Rsu1 Ras suppressor protein 1, Cricetulus griseus

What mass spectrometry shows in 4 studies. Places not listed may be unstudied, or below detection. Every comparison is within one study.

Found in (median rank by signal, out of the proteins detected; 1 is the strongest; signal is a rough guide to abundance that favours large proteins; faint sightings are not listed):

  CHO-K1 cells [#580 of 4400 (3 studies, 490 to 1200)]
  CHO-K1GS cells [#1800 of 4700 (1 study)]

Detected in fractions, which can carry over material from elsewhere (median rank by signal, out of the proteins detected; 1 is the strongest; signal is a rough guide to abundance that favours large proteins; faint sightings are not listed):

  CHO cells, culture medium [#270 of 1400 (1 study)]